**Danio rerio arih1, E3 ubiquitin-protein ligase arih1 [Q6PFJ9]**

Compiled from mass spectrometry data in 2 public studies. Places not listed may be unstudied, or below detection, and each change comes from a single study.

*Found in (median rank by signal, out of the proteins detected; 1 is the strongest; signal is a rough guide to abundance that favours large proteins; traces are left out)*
atrium; no. 2600 of 5300 (1 study)
ventricle; no. 2700 of 5000 (1 study)
larval trunk; no. 3900 of 5700 (1 study)